# Danio rerio Cellular retinoic acid-binding protein 2, b (crabp2b)

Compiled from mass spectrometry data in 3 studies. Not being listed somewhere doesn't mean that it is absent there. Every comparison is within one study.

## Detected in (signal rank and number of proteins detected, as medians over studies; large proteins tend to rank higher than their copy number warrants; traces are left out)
PAC2 cells [no. 920 of 6400 (1 study)]
eye [no. 1200 of 2700 (1 study)]
larval trunk [no. 2600 of 5700 (1 study)]